# LOC100787285 – Uncharacterized protein in Glycine max [I1KGB8]

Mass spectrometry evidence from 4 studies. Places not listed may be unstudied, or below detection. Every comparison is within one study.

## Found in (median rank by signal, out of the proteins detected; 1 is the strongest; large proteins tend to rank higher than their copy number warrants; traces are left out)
- radicle; #640 of 3100 (1 study)
- root; #1200 of 5500 (1 study)
- alternative protein food; #2700 of 4300 (1 study)
- leaf; #4300 of 7200 (1 study)